TG 20:1_18:2_22:6

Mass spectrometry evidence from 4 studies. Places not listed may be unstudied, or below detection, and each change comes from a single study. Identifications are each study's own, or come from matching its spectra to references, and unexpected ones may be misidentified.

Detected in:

• liver (Mus musculus); 2 studies
• skeletal muscle (Danio rerio); 1 study
• brown adipose tissue (Mus musculus); 1 study
• ear skin (Mus musculus); 1 study
• kidney (Mus musculus); 1 study
• small intestine (Mus musculus); 1 study
• adipose tissue (Mus musculus); 1 study

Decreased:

• Fads2 knockout vs wild type, in brown adipose tissue of 8-10 week old male C57BL/6J mice: 2.3× (n=3)
• Fads2 knockout vs wild type, in liver of 8-10 week old male C57BL/6J mice: 2.3× (n=3)